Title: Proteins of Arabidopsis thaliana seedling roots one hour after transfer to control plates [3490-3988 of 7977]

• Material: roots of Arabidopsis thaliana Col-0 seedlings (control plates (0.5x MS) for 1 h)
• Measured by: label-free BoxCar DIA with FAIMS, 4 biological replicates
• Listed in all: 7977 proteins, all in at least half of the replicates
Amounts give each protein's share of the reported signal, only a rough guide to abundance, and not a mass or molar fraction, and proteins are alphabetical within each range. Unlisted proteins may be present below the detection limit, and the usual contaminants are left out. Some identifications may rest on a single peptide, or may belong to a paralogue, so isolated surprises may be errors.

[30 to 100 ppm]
Gene or accession,Protein
4CLL5,Peroxisomal OPC-8:0-CoA ligase 1
AAO3,Abscisic-aldehyde oxidase
AAP19-1,AP-1 complex subunit sigma-1
ABCA7,ABC transporter A family member 7
ABCG29,ABC transporter G family member 29
ADF10,Actin-depolymerizing factor 10
ADF4,Actin-depolymerizing factor 4
ADH1,Alcohol dehydrogenase class-P
AGD6,Probable ADP-ribosylation factor GTPase-activating protein AGD6
AGO2,Protein argonaute 2
AHL26,AT-hook motif nuclear-localized protein 26
AKR4C11,Aldo-keto reductase family 4 member C11
AKR4C9,"NADPH-dependent aldo-keto reductase, chloroplastic"
AL3,PHD finger protein ALFIN-LIKE 3
AL4,PHD finger protein ALFIN-LIKE 4
ALA12/ALA9,Probable phospholipid-transporting ATPase 12
ALG9,"Alpha-1,2-mannosyltransferase ALG9"
ALIS3,ALA-interacting subunit 3
ALY4,THO complex subunit 4D
AMC1,Metacaspase-1
APC3,Calcium-dependent mitochondrial ATP-magnesium/phosphate carrier protein 3
APUM3,Pumilio homolog 3
ARGAH1,"Arginase 1, mitochondrial"
ARPC3,Actin-related protein 2/3 complex subunit 3
AT1G02360,Chitinase family protein
AT1G04130.1,Tetratricopeptide repeat (TPR)-like superfamily protein
At1g04850,ubiquitin-associated (UBA)/TS-N domain-containing protein
At1g04900,NADH dehydrogenase ubiquinone complex I%2C assembly factor-like protein (DUF185)
At1g05350,Ubiquitin-like modifier-activating enzyme 5
At1g05430,Uncharacterized protein At1g05430
At1g06900,Nardilysin-like
AT1G08220,ATPase complex subunit
AT1G09480,NAD(P)-binding Rossmann-fold superfamily protein
AT1G14120,2-oxoglutarate (2OG) and Fe(II)-dependent oxygenase superfamily protein
AT1G14710,hydroxyproline-rich glycoprotein family protein
At1g14910,Putative clathrin assembly protein At1g14910
AT1G15140.1,FAD/NAD(P)-binding oxidoreductase
At1g15870,Mitochondrial glycoprotein family protein
At1g19110,inter-alpha-trypsin inhibitor heavy chain-like protein
At1g20670,DNA-binding bromodomain-containing protein
AT1G21090,Cupredoxin superfamily protein
At1g21660,Chaperone DnaJ-domain superfamily protein
AT1G22660,Polynucleotide adenylyltransferase family protein
AT1G23120,Polyketide cyclase/dehydrase and lipid transport superfamily protein
At1g23280,MAK16 protein-like protein
At1g24050,RNA-processing%2C Lsm domain-containing protein
At1g27430,GYF domain-containing protein
At1g34340,alpha/beta-Hydrolases superfamily protein
At1g34750,Probable protein phosphatase 2C 10
AT1G48110,evolutionarily conserved C-terminal region 7
AT1G48210,Protein kinase superfamily protein
At1g51560,Pyridoxamine 5'-phosphate oxidase family protein
AT1G52330,Late embryogenesis abundant (LEA) hydroxyproline-rich glycoprotein family
At1g53645,hydroxyproline-rich glycoprotein family protein
At1g53760,K+-H+ exchange-like protein
AT1G56423,Uncharacterized protein
At1g61350,ARM repeat superfamily protein
At1g65570,Pectin lyase-like superfamily protein
At1g66430,"Probable fructokinase-6, chloroplastic"
AT1G69250,Nuclear transport factor 2 (NTF2) family protein with RNA binding (RRM-RBD-RNP motifs) domain-containing protein
At1g71350,eukaryotic translation initiation factor SUI1 family protein
At1g72480,Lung seven transmembrane receptor family protein
AT1G75420,UDP-Glycosyltransferase superfamily protein
At1g78140,"Uncharacterized methyltransferase At1g78140, chloroplastic"
AT2G04650,ADP-glucose pyrophosphorylase family protein
AT2G05260,alpha/beta-Hydrolases superfamily protein
At2g14880,SWIB/MDM2 domain superfamily protein
At2g16460,coiled-coil 90B-like protein (DUF1640)
At2g17845,NAD(P)-binding Rossmann-fold superfamily protein
At2g19490,"DNA repair protein recA homolog 3, mitochondrial"
AT2G19680,Mitochondrial ATP synthase subunit G protein
AT2G20010,Gls protein (DUF810)
At2g20060,Ribosomal protein L4/L1 family
AT2G23890,HAD-superfamily hydrolase%2C subfamily IG%2C 5'-nucleotidase
At2g25800,elongation factor Ts (DUF810)
At2g26780,ARM repeat superfamily protein
At2g34970,Trimeric LpxA-like enzyme
At2g36300,Integral membrane Yip1 family protein
AT2G37020,Translin family protein
At2g37500,"Arginine biosynthesis bifunctional protein ArgJ, chloroplastic"
At2g38610,KH domain-containing protein At2g38610
At2g39080,NAD(P)-binding Rossmann-fold superfamily protein
At2g40280,Probable methyltransferase PMT23
At2g42690,Phospholipase A1-IIdelta
At2g47250,Probable pre-mRNA-splicing factor ATP-dependent RNA helicase DEAH3
At2g47540,Pollen Ole e 1 allergen and extensin family protein
AT3G01590,Galactose mutarotase-like superfamily protein
AT3G01980,NAD(P)-binding Rossmann-fold superfamily protein
At3g03980,"NADPH-dependent aldehyde reductase-like protein, chloroplastic"
AT3G04490,exportin-4 protein
At3g04780,PITH domain-containing protein At3g04780
At3g05070,Cwf18 pre-mRNA splicing factor
AT3G07170,Sterile alpha motif (SAM) domain-containing protein
AT3G07180,GPI transamidase component PIG-S-like protein
At3g07680,Transmembrane emp24 domain-containing protein p24beta2
At3g10020,plant/protein
AT3G11070.1,Outer membrane OMP85 family protein
AT3G11530,Vacuolar protein sorting 55 (VPS55) family protein
At3g11800,Expp1 protein
At3g12370,Ribosomal protein L10 family protein
AT3G12480.1,nuclear factor Y%2C subunit C11
AT3G12670.1,CTP synthase family protein
At3g13150,Pentatricopeptide repeat-containing protein At3g13150
At3g14780,callose synthase
At3g15260,Probable protein phosphatase 2C 39
At3g15890,PTI1-like tyrosine-protein kinase At3g15890
At3g16850,Pectin lyase-like superfamily protein
AT3G19990,E3 ubiquitin-protein ligase
At3g20820,Leucine-rich repeat (LRR) family protein
AT3G20920,translocation protein-like protein
AT3G22290,Endoplasmic reticulum vesicle transporter protein
AT3G23510,Cyclopropane-fatty-acyl-phospholipid synthase
AT3G23900,RNA recognition motif (RRM)-containing protein
AT3G24180,Beta-glucosidase%2C GBA2 type family protein
AT3G27325,hydrolases%2C acting on ester bond
AT3G29760,Haloacid dehalogenase-like hydrolase (HAD) superfamily protein
At3g45310,Thiol protease aleurain-like
AT3G46450,SEC14 cytosolic factor family protein / phosphoglyceride transfer family protein
At3g47610,transcription regulator/ zinc ion binding protein
AT3G47800.1,Galactose mutarotase-like superfamily protein
At3g49470,Nascent polypeptide-associated complex subunit alpha-like protein 2
At3g57050,"Cystathionine beta-lyase, chloroplastic"
At3g57590,F-box protein At3g57590
AT3G57790,Pectin lyase-like superfamily protein
At3g59020,Importin beta-like SAD2 homolog
At3g61200,Thioesterase superfamily protein
AT4G04940,transducin family protein / WD-40 repeat family protein
At4g06744,Uncharacterized protein At4g06744
At4g08310,DNA ligase
AT4G08690,Sec14p-like phosphatidylinositol transfer family protein
At4g12130,"Putative transferase At4g12130, mitochondrial"
At4g12340,copper ion binding protein
At4g12390,pectin methylesterase inhibitor 1
At4g12770,Auxilin-related protein 2
At4g13720,Inosine triphosphate pyrophosphatase
AT4G14000.1,Putative methyltransferase family protein
At4g14615,sporulation-specific protein
At4g15520,tRNA/rRNA methyltransferase (SpoU) family protein
At4g17370,Oxidoreductase family protein
At4g19720,Glycosyl hydrolase family protein with chitinase insertion domain-containing protein
At4g22360,SWIB complex BAF60b domain-containing protein
AT4G22720.1,Actin-like ATPase superfamily protein
AT4G24100,Protein kinase superfamily protein
At4g27750,binding protein
AT4G28025,Uncharacterized protein At4g28025
At4g28410,Tyrosine transaminase family protein
At4g29480,Mitochondrial ATP synthase subunit G protein
At4g31440,transcriptional regulator of RNA polII%2C SAGA%2C subunit
At4g31810,Small ribosomal subunit protein mS47
AT4G35360,pantothenate kinase
AT4G35560,Transducin/WD40 repeat-like superfamily protein
At4g37210,Tetratricopeptide repeat (TPR)-like superfamily protein
At4g38370,Phosphoglycerate mutase family protein
AT4G38550,phospholipase-like protein (PEARLI 4) family protein
AT4G38810.2,Calcium-binding EF-hand family protein
At4g39280,"Phenylalanine--tRNA ligase alpha subunit, cytoplasmic"
At5g02890,HXXXD-type acyl-transferase family protein
At5g03610,GDSL esterase/lipase At5g03610
At5g03700,PAN domain-containing protein At5g03700
AT5G05480.1,Peptide-N4-(N-acetyl-beta-glucosaminyl)asparagine amidase A protein
AT5G05670,signal recognition particle binding protein
At5g05990,Mitochondrial glycoprotein family protein
AT5G06110,DnaJ and myb-like DNA-binding domain-containing protein
At5g08180,H/ACA ribonucleoprotein complex subunit 2-like protein
AT5G09840.1,Putative endonuclease or glycosyl hydrolase
AT5G11720.1,Glycosyl hydrolases family 31 protein
At5g13030,selenoprotein O
At5g14430,Probable methyltransferase PMT9
At5g14680,Adenine nucleotide alpha hydrolases-like superfamily protein
At5g14790,ARM repeat superfamily protein
AT5G18630,alpha/beta-Hydrolases superfamily protein
At5g18970,AWPM-19-like family protein
At5g20870,O-Glycosyl hydrolases family 17 protein
At5g21105,Plant L-ascorbate oxidase
At5g22480,ZPR1 zinc-finger domain protein
At5g23890,GPI-anchored adhesin-like protein
AT5G24260,prolyl oligopeptidase family protein
At5g24760,Alcohol dehydrogenase-like 6
At5g26200,Mitochondrial substrate carrier family protein
At5g28460,Pentatricopeptide repeat-containing protein At5g28460
At5g34940,Heparanase-like protein 3
At5g35200,Putative clathrin assembly protein At5g35200
At5g36000,Probable F-box protein At5g36000
At5g37990,Probable S-adenosylmethionine-dependent methyltransferase At5g37990
At5g38940,Germin-like protein subfamily 1 member 11
At5g40190,RNA ligase/cyclic nucleotide phosphodiesterase family protein
AT5G40490.1,RNA-binding (RRM/RBD/RNP motifs) family protein
AT5G42760.1,Leucine carboxyl methyltransferase
AT5G44990,Glutathione S-transferase family protein
AT5G45210,Disease resistance protein (TIR-NBS-LRR class) family
At5g47840,"Adenylate kinase 2, chloroplastic"
AT5G48370,Thioesterase/thiol ester dehydrase-isomerase superfamily protein
At5g48960,HAD-superfamily hydrolase%2C subfamily IG%2C 5'-nucleotidase
AT5G49540,Rab5-interacting family protein
At5g50150,NEP-interacting protein%2C putative (DUF239)
AT5G50840,alpha-taxilin-like protein
AT5G51150.1,Mitochondrial import inner membrane translocase subunit Tim17/Tim22/Tim23 family protein
AT5G52580,RabGAP/TBC domain-containing protein
At5g55050,GDSL esterase/lipase At5g55050
At5g55960,transmembrane protein C9orf5 protein
At5g56730,Zinc protease PQQL-like
At5g57330,Galactose mutarotase-like superfamily protein
At5g57460,muniscin carboxy-terminal mu-like domain protein
At5g58030,Transport protein particle (TRAPP) component
At5g58110,chaperone binding / ATPase activator
At5g58330,"Malate dehydrogenase [NADP], chloroplastic"
At5g59870,Probable histone H2A.7
AT5G60460,Preprotein translocase Sec%2C Sec61-beta subunit protein
At5g61970,signal recognition particle-related / SRP-like protein
AT5G62350.1,Plant invertase/pectin methylesterase inhibitor superfamily protein
At5g64500,Probable sphingolipid transporter spinster homolog 2
AT5G65860,ankyrin repeat family protein
AT5G66530,Galactose mutarotase-like superfamily protein
ATJ15,Chaperone protein dnaJ 15
atpI,"ATP synthase subunit a, chloroplastic"
AXL1,NEDD8-activating enzyme E1 regulatory subunit AXL
AXR1,NEDD8-activating enzyme E1 regulatory subunit AXR1
AXS1,UDP-D-apiose/UDP-D-xylose synthase 1
BAM9,Inactive beta-amylase 9
BASS2,"Sodium/pyruvate cotransporter BASS2, chloroplastic"
BGAL9,Beta-galactosidase 9
BHP,Serine/threonine-protein kinase 12
CARK1,Receptor-like cytoplasmic kinase 1
CBSCBSPB1,CBS domain-containing protein CBSCBSPB1
CBSDUF2,DUF21 domain-containing protein At4g14230
CBSDUF6,DUF21 domain-containing protein At4g33700
CDC48B,Cell division control protein 48 homolog B
CID2,Polyadenylate-binding protein-interacting protein 2
CIP1,COP1-interactive protein 1
CIP7,COP1-interacting protein 7
CIPK26,CBL-interacting serine/threonine-protein kinase 26
CLPC1,"Chaperone protein ClpC1, chloroplastic"
CML20,Probable calcium-binding protein CML20
CNX3,"Cyclic pyranopterin monophosphate synthase, mitochondrial"
CPK1,Calcium-dependent protein kinase 1
CPK7,Calcium-dependent protein kinase 7
CPN10-1,"10 kDa chaperonin 1, chloroplastic"
CPRD49,GDSL esterase/lipase CPRD49
CRRSP38,Cysteine-rich repeat secretory protein 38
CRWN3,Protein CROWDED NUCLEI 3
CSLE1,Cellulose synthase-like protein E1
CuAOgamma1,Amine oxidase [copper-containing] gamma 1
CuAOgamma2,Amine oxidase [copper-containing] gamma 2
CXE6,Probable carboxylesterase 6
CYFBP,"Fructose-1,6-bisphosphatase, cytosolic"
CYP708A2,Cytochrome P450 708A2
CYP711A1,Cytochrome P450 711A1
CYP71A12,Cytochrome P450 71A12
CYP71B28,Cytochrome P450 71B28
CYP72A14,Cytochrome P450 72A14
CYP83A1,Cytochrome P450 83A1
CYSD1,Bifunctional L-3-cyanoalanine synthase/cysteine synthase D1
CYTB5-C,Cytochrome B5 isoform C
CYTC-1,Cytochrome c-1
DAAT,"D-amino-acid transaminase, chloroplastic"
DCP2,mRNA-decapping enzyme subunit 2
DER2.2,Derlin-2.2
DIR1,Dirigent protein 1
DPE1,"4-alpha-glucanotransferase DPE1, chloroplastic/amyloplastic"
DPL1,Sphingosine-1-phosphate lyase
DPMS1,Dolichol-phosphate mannosyltransferase subunit 1
DRM1,Dormancy-associated protein 1
DWA2,WD repeat-containing protein DWA2
EDD1,"Glycine--tRNA ligase, chloroplastic/mitochondrial 2"
EIF(ISO)4G2,Eukaryotic translation initiation factor isoform 4G-2
ELI5,Phenylacetaldehyde synthase
ELP4,Elongator complex protein 4
EMB514,Protein EMBRYO DEFECTIVE 514
ENDO1,Endonuclease 1
ENGASE1,Cytosolic endo-beta-N-acetylglucosaminidase 1
ENT1,Equilibrative nucleotide transporter 1
EXLB1,Expansin-like B1
EXPA11,Expansin-A11
EXPA18,Expansin-A18
FAO4B,Long-chain-alcohol oxidase FAO4B
FAX2,"Protein FATTY ACID EXPORT 2, chloroplastic"
FC1,"Ferrochelatase-1, chloroplastic/mitochondrial"
FER,Receptor-like protein kinase FERONIA
FK,Delta(14)-sterol reductase
FKBP16-3,"Peptidyl-prolyl cis-trans isomerase FKBP16-3, chloroplastic"
FKBP42,Peptidyl-prolyl cis-trans isomerase FKBP42
FLA6,Fasciclin-like arabinogalactan protein 6
FTSZ1,"Cell division protein FtsZ homolog 1, chloroplastic"
FUT1,Galactoside 2-alpha-L-fucosyltransferase
GB210,Nuclear pore complex protein GP210
GBF1,G-box-binding factor 1
GCP2,Gamma-tubulin complex component 2
GCS1,Mannosyl-oligosaccharide glucosidase GCS1
GG2,Guanine nucleotide-binding protein subunit gamma 2
GGCT2;3,Gamma-glutamylcyclotransferase 2-3
GIP1,GBF-interacting protein 1
GLCAK1,Glucuronokinase 1
GLCNAC1PUT2,UDP-N-acetylglucosamine diphosphorylase 2
GLDP2,"Glycine dehydrogenase (decarboxylating) 2, mitochondrial"
GLX2-1,"Hydroxyacylglutathione hydrolase 1, mitochondrial"
GLYI4,Glyoxylase I 4
GRXS16,"Bifunctional monothiol glutaredoxin-S16, chloroplastic"
GULLO5,L-gulonolactone oxidase 5
HDA14,"Histone deacetylase 14, chloroplastic"
HDA6,Histone deacetylase 6
HEMC,"Porphobilinogen deaminase, chloroplastic"
HINT4,Bifunctional adenosine 5'-phosphosulfate phosphorylase/adenylylsulfatase HINT4
HIPP39,Heavy metal-associated isoprenylated plant protein 39
HIRD11,Dehydrin HIRD11
HISN1B,"ATP phosphoribosyltransferase 2, chloroplastic"
HISN5A,"Imidazoleglycerol-phosphate dehydratase 1, chloroplastic"
HISN7,"Bifunctional phosphatase IMPL2, chloroplastic"
HMGB3,High mobility group B protein 3
HMGB5,High mobility group B protein 5
HPD,4-hydroxyphenylpyruvate dioxygenase
HSP70-4,Heat shock 70 kDa protein 4
HSP90-1,Heat shock protein 90-1
HSP90-2,Heat shock protein 90-2
HVA22F,HVA22-like protein f
IF3-2/IF3-4,"Translation initiation factor IF3-2, chloroplastic"
ILR1,IAA-amino acid hydrolase ILR1
IMPA9,Importin subunit alpha-9
IPK,Isopentenyl phosphate kinase
IPUT1,Inositol phosphorylceramide glucuronosyltransferase 1
ISPD,"2-C-methyl-D-erythritol 4-phosphate cytidylyltransferase, chloroplastic"
IVD,"Isovaleryl-CoA dehydrogenase, mitochondrial"
KAKU4,Protein KAKU4
KDSA2,2-dehydro-3-deoxyphosphooctonate aldolase 2
KINB1,SNF1-related protein kinase regulatory subunit beta-1
KINB2,SNF1-related protein kinase regulatory subunit beta-2
KTI12,Protein KTI12 homolog
KUA1,Transcription factor KUA1
LARP1C,La-related protein 1C
LECRK41,L-type lectin-domain containing receptor kinase IV.1
LIG1,DNA ligase 1
LOG8,Cytokinin riboside 5'-monophosphate phosphoribohydrolase LOG8
LRL1/LRL2,Transcription factor LRL1
LRX2,Leucine-rich repeat extensin-like protein 2
LSH9,Protein LIGHT-DEPENDENT SHORT HYPOCOTYLS 9
LSM7,Sm-like protein LSM7
MAA3,Probable helicase MAGATAMA 3
MAD1,Mitotic spindle checkpoint protein MAD1
MCCB,"Methylcrotonoyl-CoA carboxylase beta chain, mitochondrial"
MET1,"Protein MET1, chloroplastic"
Mge1,"GrpE protein homolog 1, mitochondrial"
MitHPPK/DHPS,"Folate synthesis bifunctional protein, mitochondrial"
MNS3,"Mannosyl-oligosaccharide 1,2-alpha-mannosidase MNS3"
MPK5,Mitogen-activated protein kinase 5
MSI1,Histone-binding protein MSI1
MSI4,WD-40 repeat-containing protein MSI4
NAD9,NADH dehydrogenase [ubiquinone] iron-sulfur protein 3
NAPRT2,Nicotinate phosphoribosyltransferase 2
NAT3,Nucleobase-ascorbate transporter 3
NFS2,"Cysteine desulfurase 1, chloroplastic"
NLP2,"Deaminated glutathione amidase, chloroplastic/cytosolic"
NPF8.1,Protein NRT1/ PTR FAMILY 8.1
NRPB1,DNA-directed RNA polymerase II subunit RPB1
NSN1,Guanine nucleotide-binding protein-like NSN1
NTR1,"Thioredoxin reductase 1, mitochondrial"
NUP54,Nuclear pore complex protein NUP54
OCT5,Organic cation/carnitine transporter 5
OEP161,"Outer envelope pore protein 16-1, chloroplastic"
OEP21B,"Outer envelope pore protein 21B, chloroplastic"
OM64,"Outer envelope protein 64, mitochondrial"
OPR3,12-oxophytodienoate reductase 3
ORP1C,Oxysterol-binding protein-related protein 1C
ORP3B,Oxysterol-binding protein-related protein 3B
OSB3,"Protein OSB3, chloroplastic/mitochondrial"
P4H4,Probable prolyl 4-hydroxylase 4
P4H7,Probable prolyl 4-hydroxylase 7
PAL3,Phenylalanine ammonia-lyase 3
PAO3,Polyamine oxidase 3
PATL5,Patellin-5
PATL6,Patellin-6
PBL1,Probable serine/threonine-protein kinase PBL1
PBL35,Serine/threonine-protein kinase PBL35
PCBER1,Phenylcoumaran benzylic ether reductase 1
PCNA2,Proliferating cell nuclear antigen 2
PDAT1,Phospholipid:diacylglycerol acyltransferase 1
PDC4,Pyruvate decarboxylase 4
PEP,RNA-binding KH domain-containing protein PEPPER
PER24,Peroxidase 24
PER35,Peroxidase 35
PER38,Peroxidase 38
PER4,Peroxidase 4
PEX22,Peroxisome biogenesis protein 22
PEX7,Peroxisome biogenesis protein 7
PFD1,Prefoldin subunit 1
PGLP2,Phosphoglycolate phosphatase 2
PHS2,"Alpha-glucan phosphorylase 2, cytosolic"
PHYB,Phytochrome B
PIRL5,Plant intracellular Ras-group-related LRR protein 5
PLC7,Phosphoinositide phospholipase C 7
PLR3,Probable pinoresinol-lariciresinol reductase 3
PME24,Putative pectinesterase/pectinesterase inhibitor 24
PMEI7,Pectinesterase inhibitor 7
PNP2,"Polyribonucleotide nucleotidyltransferase 2, mitochondrial"
POLA,DNA polymerase alpha catalytic subunit
POLD1,DNA polymerase delta catalytic subunit
PP2A2,Serine/threonine-protein phosphatase PP2A-2 catalytic subunit
PPDK,"Pyruvate, phosphate dikinase 1, chloroplastic"
PPOX2,"Protoporphyrinogen oxidase 2, chloroplastic/mitochondrial"
PRA1B1,PRA1 family protein B1
PRA1B6,PRA1 family protein B6
PRL1,Protein pleiotropic regulatory locus 1
PRXQ,"Peroxiredoxin Q, chloroplastic"
psaB,Photosystem I P700 chlorophyll a apoprotein A2
PSD,Exportin-T
PUB13,U-box domain-containing protein 13
PUB38,U-box domain-containing protein 38
PUX10,Plant UBX domain-containing protein 10
PVA12,Vesicle-associated protein 1-2
PVA42,Vesicle-associated protein 4-2
QUA2,Probable pectin methyltransferase QUA2
RABB1C,Ras-related protein RABB1c
RBG6,Small ribosomal subunit protein mS86
RBP45A,Polyadenylate-binding protein RBP45A
RBP47A,Polyadenylate-binding protein RBP47A
RBP47B',Polyadenylate-binding protein RBP47B'
RBR1,Retinoblastoma-related protein 1
RCF3,RNA-binding KH domain-containing protein RCF3
RDL5,Probable cysteine protease RDL5
RDM4,RNA-directed DNA methylation 4
RER1C,Protein RER1C
RH53,"DEAD-box ATP-dependent RNA helicase 53, mitochondrial"
RIN1,RuvB-like protein 1
ROPGAP6/ROPGAP7,Rho GTPase-activating protein 6
RPA3A,Replication protein A 14 kDa subunit A
RPL10AC,Large ribosomal subunit protein uL1x
RPL3A,Large ribosomal subunit protein uL3c
RPL8C,Large ribosomal subunit protein uL2x
RPP3B,Large ribosomal subunit protein P3y
RPS1,Small ribosomal subunit protein bS1c
SAE1A,SUMO-activating enzyme subunit 1A
SAT5,Serine acetyltransferase 5
SBP2,Selenium-binding protein 2
SCAMP1,Secretory carrier-associated membrane protein 1
SCAMP4,Secretory carrier-associated membrane protein 4
SCPL1,Serine carboxypeptidase-like 1
SCPL34,Serine carboxypeptidase-like 34
SCYL2B,SCY1-like protein 2 B
SDH7B,"Succinate dehydrogenase subunit 7B, mitochondrial"
SDN3,Small RNA degrading nuclease 3
SE,Serrate RNA effector molecule
SEC23A,Protein transport protein SEC23 A
SF1,Splicing factor-like protein 1
SGT1B,Protein SGT1 homolog B
SH3P3,SH3 domain-containing protein 3
SMG7,Nonsense-mediated mRNA decay factor SMG7
SOT18,Cytosolic sulfotransferase 18
SPHK1,Sphingosine kinase 1
SPS3,"Solanesyl diphosphate synthase 3, chloroplastic/mitochondrial"
SPT6,Transcription elongation factor SPT6 homolog
SR34A,Serine/arginine-rich splicing factor SR34A
SRG1,Protein SRG1
SSL11,Protein STRICTOSIDINE SYNTHASE-LIKE 11
STP7,Sugar transport protein 7
SUC1,Sucrose transport protein SUC1
SWEETIE,Protein SWEETIE
SWI3A,SWI/SNF complex subunit SWI3A
SWI3D,SWI/SNF complex subunit SWI3D
SYNC3,"Asparagine--tRNA ligase, cytoplasmic 3"
SYP21,Syntaxin-21
TAT,Tyrosine aminotransferase
TCHQD,Glutathione S-transferase TCHQD
TFCE,Tubulin-folding cofactor E
THAS1,Thalianol synthase 1
THE1,Receptor-like protein kinase THESEUS 1
TIC214,Protein TIC 214
TOC75-4,"Protein TOC75-4, chloroplastic"
TOL2,TOM1-like protein 2
TOL4,TOM1-like protein 4
TOL5,TOM1-like protein 5
TOM20-4,Mitochondrial import receptor subunit TOM20-4
TON2,Probable serine/threonine-protein phosphatase 2A regulatory subunit B'' subunit TON2
TOZ,Protein TORMOZ EMBRYO DEFECTIVE
TPK1,Thiamine pyrophosphokinase 1
TPR2,Topless-related protein 2
TPS09,Terpenoid synthase 9
TPS10,"Probable alpha,alpha-trehalose-phosphate synthase [UDP-forming] 10"
TUBA6,Tubulin alpha-6 chain
UBC1/UBC2,Ubiquitin-conjugating enzyme E2 1
UCRY,"Cytochrome b-c1 complex subunit 10, mitochondrial"
UGT72D1,UDP-glycosyltransferase 72D1
UGT73C2,UDP-glycosyltransferase 73C2
UGT75B2,UDP-glycosyltransferase 75B2
UPF1,Regulator of nonsense transcripts 1 homolog
URGT2/URGT3,UDP-rhamnose/UDP-galactose transporter 2
UXS2,UDP-glucuronic acid decarboxylase 2
UXS5,UDP-glucuronic acid decarboxylase 5
VIP1,Inositol hexakisphosphate and diphosphoinositol-pentakisphosphate kinase VIP1
VIP6,Protein CTR9 homolog
VPS25,Vacuolar protein sorting-associated protein 25
VPS32.1,Vacuolar protein sorting-associated protein 32 homolog 1
VPS36,Vacuolar protein sorting-associated protein 36
VPS45,Vacuolar protein sorting-associated protein 45 homolog
WLIN2A,LIM domain-containing protein WLIM2a
WNK4,Probable serine/threonine-protein kinase WNK4
XCP1,Cysteine protease XCP1
XEG113,Arabinosyltransferase XEG113
XRCC4,DNA repair protein XRCC4
XXT5,Probable xyloglucan 6-xylosyltransferase 5
ZDS1,"Zeta-carotene desaturase, chloroplastic/chromoplastic"
ZEU1,Thymidylate kinase